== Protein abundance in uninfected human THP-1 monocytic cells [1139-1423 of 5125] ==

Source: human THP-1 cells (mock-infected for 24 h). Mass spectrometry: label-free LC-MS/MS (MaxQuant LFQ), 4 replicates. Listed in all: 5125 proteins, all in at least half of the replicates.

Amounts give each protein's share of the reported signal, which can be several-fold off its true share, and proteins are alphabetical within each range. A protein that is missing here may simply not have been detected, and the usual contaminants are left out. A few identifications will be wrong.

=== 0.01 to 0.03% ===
gene,accession,description
AARS2,Q5JTZ9,"Alanine--tRNA ligase, mitochondrial"
ABHD14B,Q96IU4,Putative protein-lysine deacylase ABHD14B
ACACA,Q13085,Acetyl-CoA carboxylase 1
AFG3L2,Q9Y4W6,Mitochondrial inner membrane m-AAA protease component AFG3L2
AHCTF1,Q8WYP5,Protein ELYS
AIP,O00170,AH receptor-interacting protein
ALDH1L2,Q3SY69,Mitochondrial 10-formyltetrahydrofolate dehydrogenase
ANKFY1,Q9P2R3,Rabankyrin-5
ANKHD1,Q8IWZ3,Ankyrin repeat and KH domain-containing protein 1
ANP32E,Q9BTT0,Acidic leucine-rich nuclear phosphoprotein 32 family member E
ANPEP,P15144,Aminopeptidase N
ANXA7,P20073,Annexin A7
AP1B1,Q10567,AP-1 complex subunit beta-1
AP1M1,Q9BXS5,AP-1 complex subunit mu-1
AP2M1,Q96CW1,AP-2 complex subunit mu
APBB1IP,Q7Z5R6,Amyloid beta A4 precursor protein-binding family B member 1-interacting protein
ARHGAP17,Q68EM7,Rho GTPase-activating protein 17
ARHGAP4,P98171,Rho GTPase-activating protein 4
ARRB1,P49407,Beta-arrestin-1
ATAD2,Q6PL18,ATPase family AAA domain-containing protein 2
ATP5ME,P56385,"ATP synthase F(0) complex subunit e, mitochondrial"
ATP6V1C1,P21283,V-type proton ATPase subunit C 1
ATP6V1H,Q9UI12,V-type proton ATPase subunit H
BAG6,P46379,Large proline-rich protein BAG6
BAZ1B,Q9UIG0,Tyrosine-protein kinase BAZ1B
BLMH,Q13867,Bleomycin hydrolase
BLVRB,P30043,Flavin reductase (NADPH)
BOLA2,Q9H3K6,BolA-like protein 2
BRCC3,P46736,Lys-63-specific deubiquitinase BRCC36
BRD4,O60885,Bromodomain-containing protein 4
BYSL,Q13895,Bystin
CALU,O43852,Calumenin
CARS1,P49589,"Cysteine--tRNA ligase, cytoplasmic"
CASP1,P29466,Caspase-1
CAST,P20810,Calpastatin
CBFB,Q13951,Core-binding factor subunit beta
CBR1,P16152,Carbonyl reductase [NADPH] 1
CBS,P35520,Cystathionine beta-synthase
CDC20,Q12834,Cell division cycle protein 20 homolog
CHMP4A,Q9BY43,Charged multivesicular body protein 4a
CHMP4B,Q9H444,Charged multivesicular body protein 4b
CLPB,Q9H078,Mitochondrial disaggregase
CLPX,O76031,"ATP-dependent clpX-like chaperone, mitochondrial"
CLTB,P09497,Clathrin light chain B
CNPY2,Q9Y2B0,Protein canopy homolog 2
COG4,Q9H9E3,Conserved oligomeric Golgi complex subunit 4
COPS5,Q92905,COP9 signalosome complex subunit 5
COPZ1,P61923,Coatomer subunit zeta-1
COX6B1,P14854,Cytochrome c oxidase subunit 6B1
COX6C,P09669,Cytochrome c oxidase subunit 6C
CPPED1,Q9BRF8,Serine/threonine-protein phosphatase CPPED1
CPSF1,Q10570,Cleavage and polyadenylation specificity factor subunit 1
CRABP1,P29762,Cellular retinoic acid-binding protein 1
CRKL,P46109,Crk-like protein
CRTAP,O75718,Cartilage-associated protein
CSK,P41240,Tyrosine-protein kinase CSK
CSTF2,P33240,Cleavage stimulation factor subunit 2
CTBP1,Q13363,C-terminal-binding protein 1
CTSC,P53634,Dipeptidyl peptidase 1
CTSS,P25774,Cathepsin S
CUL2,Q13617,Cullin-2
CUL4A,Q13619,Cullin-4A
CUTC,Q9NTM9,Copper homeostasis protein cutC homolog
DCK,P27707,Deoxycytidine kinase
DCXR,Q7Z4W1,L-xylulose reductase
DDAH2,O95865,Putative hydrolase DDAH2
DDX24,Q9GZR7,ATP-dependent RNA helicase DDX24
DDX27,Q96GQ7,Probable ATP-dependent RNA helicase DDX27
DEF6,Q9H4E7,Differentially expressed in FDCP 6 homolog
DLAT,P10515,"Dihydrolipoyllysine-residue acetyltransferase component of pyruvate dehydrogenase complex, mitochondrial"
DNAJB11,Q9UBS4,DnaJ homolog subfamily B member 11
DNAJC9,Q8WXX5,DnaJ homolog subfamily C member 9
DPY30,Q9C005,Protein dpy-30 homolog
EBNA1BP2,Q99848,Probable rRNA-processing protein EBP2
ECI1,P42126,"Enoyl-CoA delta isomerase 1, mitochondrial"
ECPAS,Q5VYK3,Proteasome adapter and scaffold protein ECM29
EEA1,Q15075,Early endosome antigen 1
EHD4,Q9H223,EH domain-containing protein 4
EIF2B1,Q14232,Translation initiation factor eIF2B subunit alpha
EIF2B3,Q9NR50,Translation initiation factor eIF2B subunit gamma
ELAC2,Q9BQ52,Zinc phosphodiesterase ELAC protein 2
EMC1,Q8N766,ER membrane protein complex subunit 1
EXOC3,O60645,Exocyst complex component 3
FAF1,Q9UNN5,FAS-associated factor 1
FAH,P16930,Fumarylacetoacetase
FKBP1A,P62942,Peptidyl-prolyl cis-trans isomerase FKBP1A
GAPVD1,Q14C86,GTPase-activating protein and VPS9 domain-containing protein 1
GAR1,Q9NY12,H/ACA ribonucleoprotein complex subunit 1
GATD3,P0DPI2,"Glutamine amidotransferase-like class 1 domain-containing protein 3, mitochondrial"
GET3,O43681,ATPase GET3
GFM1,Q96RP9,"Elongation factor G, mitochondrial"
GGCT,O75223,Gamma-glutamylcyclotransferase
GIT2,Q14161,ARF GTPase-activating protein GIT2
GLYR1,Q49A26,Cytokine-like nuclear factor N-PAC
GNG5,P63218,Guanine nucleotide-binding protein G(I)/G(S)/G(O) subunit gamma-5
GNL3,Q9BVP2,Guanine nucleotide-binding protein-like 3
GRSF1,Q12849,G-rich sequence factor 1
GSS,P48637,Glutathione synthetase
GSTM3,P21266,Glutathione S-transferase Mu 3
GTPBP4,Q9BZE4,GTP-binding protein 4
GTSF1,Q8WW33,Gametocyte-specific factor 1
H1-10,Q92522,Histone H1.10
HMBS,P08397,Porphobilinogen deaminase
HMGN2,P05204,Non-histone chromosomal protein HMG-17
IDE,P14735,Insulin-degrading enzyme
IFI35,P80217,Interferon-induced 35 kDa protein
IMPA1,P29218,Inositol monophosphatase 1
IMPDH1,P20839,Inosine-5'-monophosphate dehydrogenase 1
IRF5,Q13568,Interferon regulatory factor 5
IRF8,Q02556,Interferon regulatory factor 8
ITGB1,P05556,Integrin beta-1
ITPR1,Q14643,"Inositol 1,4,5-trisphosphate-gated calcium channel ITPR1"
IVD,P26440,"Isovaleryl-CoA dehydrogenase, mitochondrial"
KIF2C,Q99661,Kinesin-like protein KIF2C
KIFC1,Q9BW19,Kinesin-like protein KIFC1
KPNA4,O00629,Importin subunit alpha-3
KPNA6,O60684,Importin subunit alpha-7
LAMP1,P11279,Lysosome-associated membrane glycoprotein 1
LAMP2,P13473,Lysosome-associated membrane glycoprotein 2
LAMTOR5,O43504,Ragulator complex protein LAMTOR5
LIG1,P18858,DNA ligase 1
LSM6,P62312,U6 snRNA-associated Sm-like protein LSm6
LYAR,Q9NX58,Cell growth-regulating nucleolar protein
LYPLA1,O75608,Acyl-protein thioesterase 1
LYPLA2,O95372,Acyl-protein thioesterase 2
MACF1,Q9UPN3,"Microtubule-actin cross-linking factor 1, isoforms 1/2/3/4/5"
MAGEB2,O15479,Melanoma-associated antigen B2
MAN2B1,O00754,Lysosomal alpha-mannosidase
MANF,P55145,Mesencephalic astrocyte-derived neurotrophic factor
MAP2K2,P36507,Dual specificity mitogen-activated protein kinase kinase 2
MCTS1,Q9ULC4,Malignant T-cell-amplified sequence 1
METAP1,P53582,Methionine aminopeptidase 1
METAP2,P50579,Methionine aminopeptidase 2
MORC3,Q14149,MORC family CW-type zinc finger protein 3
MRPL12,P52815,Large ribosomal subunit protein bL12m
MRPL37,Q9BZE1,Large ribosomal subunit protein mL37
MT1E,P04732,Metallothionein-1E
MTCH2,Q9Y6C9,Mitochondrial carrier homolog 2
MYCBP,Q99417,c-Myc-binding protein
NAA50,Q9GZZ1,N-alpha-acetyltransferase 50
NADK2,Q4G0N4,"NAD kinase 2, mitochondrial"
NCAPH,Q15003,Condensin complex subunit 2
NCBP1,Q09161,Nuclear cap-binding protein subunit 1
NCKAP1L,P55160,Nck-associated protein 1-like
NDUFS3,O75489,"NADH dehydrogenase [ubiquinone] iron-sulfur protein 3, mitochondrial"
NIT2,Q9NQR4,Omega-amidase NIT2
NMI,Q13287,N-myc-interactor
NUP107,P57740,Nuclear pore complex protein Nup107
NUP160,Q12769,Nuclear pore complex protein Nup160
NUP62,P37198,Nuclear pore glycoprotein p62
OCIAD1,Q9NX40,OCIA domain-containing protein 1
OGT,O15294,UDP-N-acetylglucosamine--peptide N-acetylglucosaminyltransferase 110 kDa subunit
OPA1,O60313,"Dynamin-like GTPase OPA1, mitochondrial"
PABPN1/BCL2L2,Q86U42,Polyadenylate-binding protein 2
PACSIN2,Q9UNF0,Protein kinase C and casein kinase substrate in neurons protein 2
PAIP1,Q9H074,Polyadenylate-binding protein-interacting protein 1
PAPOLA,P51003,Poly(A) polymerase alpha
PARVG,Q9HBI0,Gamma-parvin
PCYT1A,P49585,Choline-phosphate cytidylyltransferase A
PDCD5,O14737,Programmed cell death protein 5
PES1,O00541,Pescadillo homolog
PFDN2,Q9UHV9,Prefoldin subunit 2
PFDN6,O15212,Prefoldin subunit 6
PHIP,Q8WWQ0,PH-interacting protein
PKN1,Q16512,Serine/threonine-protein kinase N1
PLOD3,O60568,Multifunctional procollagen lysine hydroxylase and glycosyltransferase LH3
PLPBP,O94903,Pyridoxal phosphate homeostasis protein
PLXNB2,O15031,Plexin-B2
PMPCA,Q10713,Mitochondrial-processing peptidase subunit alpha
POLDIP3,Q9BY77,Polymerase delta-interacting protein 3
PPID,Q08752,Peptidyl-prolyl cis-trans isomerase D
PPP1R7,Q15435,Protein phosphatase 1 regulatory subunit 7
PPP2R1B,P30154,Serine/threonine-protein phosphatase 2A 65 kDa regulatory subunit A beta isoform
PPP2R5D,Q14738,Serine/threonine-protein phosphatase 2A 56 kDa regulatory subunit delta isoform
PRDX4,Q13162,Peroxiredoxin-4
PRPF4,O43172,U4/U6 small nuclear ribonucleoprotein Prp4
PRTN3,P24158,Myeloblastin
PSMB10,P40306,Proteasome subunit beta type-10
PSMB5,P28074,Proteasome subunit beta type-5
PTPN1,P18031,Tyrosine-protein phosphatase non-receptor type 1
PTPN7,P35236,Tyrosine-protein phosphatase non-receptor type 7
PYM1,Q9BRP8,Partner of Y14 and mago
RAB1B,Q9H0U4,Ras-related protein Rab-1B
RAB21,Q9UL25,Ras-related protein Rab-21
RAB6A,P20340,Ras-related protein Rab-6A
RABL6,Q3YEC7,Rab-like protein 6
RAD21,O60216,Double-strand-break repair protein rad21 homolog
RANBP3,Q9H6Z4,Ran-binding protein 3
RAP1GDS1,P52306,Rap1 GTPase-GDP dissociation stimulator 1
RASGRP2,Q7LDG7,RAS guanyl-releasing protein 2
RBM12,Q9NTZ6,RNA-binding protein 12
RBM27,Q9P2N5,RNA-binding protein 27
RCSD1,Q6JBY9,CapZ-interacting protein
RFC3,P40938,Replication factor C subunit 3
RFC4,P35249,Replication factor C subunit 4
RNASEH2B,Q5TBB1,Ribonuclease H2 subunit B
RNF40,O75150,E3 ubiquitin-protein ligase BRE1B
ROCK2,O75116,Rho-associated protein kinase 2
RPA3,P35244,Replication protein A 14 kDa subunit
RPF2,Q9H7B2,Ribosome production factor 2 homolog
RRBP1,Q9P2E9,Ribosome-binding protein 1
RTN4,Q9NQC3,Reticulon-4
SART1,O43290,U4/U6.U5 tri-snRNP-associated protein 1
SART3,Q15020,"Spliceosome associated factor 3, U4/U6 recycling protein"
SCAMP3,O14828,Secretory carrier-associated membrane protein 3
SCCPDH,Q8NBX0,Saccharopine dehydrogenase-like oxidoreductase
SDCBP,O00560,Syntenin-1
SEC13,P55735,Protein SEC13 homolog
SF3B5,Q9BWJ5,Splicing factor 3B subunit 5
SGTA,O43765,Small glutamine-rich tetratricopeptide repeat-containing protein alpha
SH3KBP1,Q96B97,SH3 domain-containing kinase-binding protein 1
SLC16A3,O15427,Monocarboxylate transporter 4
SLC25A10,Q9UBX3,Mitochondrial dicarboxylate carrier
SLC25A11,Q02978,Mitochondrial 2-oxoglutarate/malate carrier protein
SMARCC1,Q92922,SWI/SNF complex subunit SMARCC1
SMARCD2,Q92925,SWI/SNF-related matrix-associated actin-dependent regulator of chromatin subfamily D member 2
SMARCE1,Q969G3,SWI/SNF-related matrix-associated actin-dependent regulator of chromatin subfamily E member 1
SMU1,Q2TAY7,WD40 repeat-containing protein SMU1
SNAP23,O00161,Synaptosomal-associated protein 23
SNW1,Q13573,SNW domain-containing protein 1
SNX5,Q9Y5X3,Sorting nexin-5
SP100,P23497,Nuclear autoantigen Sp-100
SPAG9,O60271,C-Jun-amino-terminal kinase-interacting protein 4
SRP54,P61011,Signal recognition particle subunit SRP54
SRSF11,Q05519,Serine/arginine-rich splicing factor 11
SRSF5,Q13243,Serine/arginine-rich splicing factor 5
SSR4,P51571,Translocon-associated protein subunit delta
STOML2,Q9UJZ1,"Stomatin-like protein 2, mitochondrial"
STT3A,P46977,Dolichyl-diphosphooligosaccharide--protein glycosyltransferase subunit STT3A
STUB1,Q9UNE7,E3 ubiquitin-protein ligase CHIP
SUCLA2,Q9P2R7,"Succinate--CoA ligase [ADP-forming] subunit beta, mitochondrial"
TBCE,Q15813,Tubulin-specific chaperone E
TFG,Q92734,Protein TFG
THOC2,Q8NI27,THO complex subunit 2
THOC3,Q96J01,THO complex subunit 3
THOP1,P52888,Thimet oligopeptidase
TIAL1,Q01085,Nucleolysin TIAR
TIMM44,O43615,Mitochondrial import inner membrane translocase subunit TIM44
TIMM50,Q3ZCQ8,Mitochondrial import inner membrane translocase subunit TIM50
TIPRL,O75663,TIP41-like protein
TK1,P04183,"Thymidine kinase, cytosolic"
TMOD3,Q9NYL9,Tropomodulin-3
TOMM22,Q9NS69,Mitochondrial import receptor subunit TOM22 homolog
TOMM40,O96008,Mitochondrial import receptor subunit TOM40 homolog
TRIM33,Q9UPN9,E3 ubiquitin-protein ligase TRIM33
TRIP12,Q14669,E3 ubiquitin-protein ligase TRIP12
TRMT10C,Q7L0Y3,tRNA methyltransferase 10 homolog C
TSN,Q15631,Translin
TST,Q16762,Thiosulfate sulfurtransferase
TTC1,Q99614,Tetratricopeptide repeat protein 1
TUBA1C,Q9BQE3,Tubulin alpha-1C chain
TUBG1/TUBG2,P23258,Tubulin gamma-1 chain
TXLNA,P40222,Alpha-taxilin
TXNDC17,Q9BRA2,Thioredoxin domain-containing protein 17
TYMP,P19971,Thymidine phosphorylase
U2SURP,O15042,U2 snRNP-associated SURP motif-containing protein
UBE2D2,P62837,Ubiquitin-conjugating enzyme E2 D2
UBE2K,P61086,Ubiquitin-conjugating enzyme E2 K
UBTF,P17480,Nucleolar transcription factor 1
UCHL3,P15374,Ubiquitin carboxyl-terminal hydrolase isozyme L3
UFL1,O94874,E3 UFM1-protein ligase 1
UNC45A,Q9H3U1,Protein unc-45 homolog A
UQCRB,P14927,Cytochrome b-c1 complex subunit 7
UQCRQ,O14949,Cytochrome b-c1 complex subunit 8
USP10,Q14694,Ubiquitin carboxyl-terminal hydrolase 10
USP15,Q9Y4E8,Ubiquitin carboxyl-terminal hydrolase 15
USP39,Q53GS9,Ubiquitin carboxyl-terminal hydrolase 39
VAV1,P15498,Proto-oncogene vav
VRK1,Q99986,Serine/threonine-protein kinase VRK1
VTA1,Q9NP79,Vacuolar protein sorting-associated protein VTA1 homolog
WDR36,Q8NI36,WD repeat-containing protein 36
WDR43,Q15061,WD repeat-containing protein 43
WDR70,Q9NW82,WD repeat-containing protein 70
WDR82,Q6UXN9,WD repeat-containing protein 82
YTHDF3,Q7Z739,YTH domain-containing family protein 3
ZC3H14,Q6PJT7,Zinc finger CCCH domain-containing protein 14

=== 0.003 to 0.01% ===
gene,protein_id,description
BAG2,O95816,BAG family molecular chaperone regulator 2
COPS6,Q7L5N1,COP9 signalosome complex subunit 6
COX6A1,P12074,"Cytochrome c oxidase subunit 6A1, mitochondrial"
CSNK2B,P67870,Casein kinase II subunit beta
IPO4,Q8TEX9,Importin-4
M6PR,P20645,Cation-dependent mannose-6-phosphate receptor
NCAPG,Q9BPX3,Condensin complex subunit 3
PAFAH1B3,Q15102,Platelet-activating factor acetylhydrolase IB subunit alpha1
TMX3,Q96JJ7,Protein disulfide-isomerase TMX3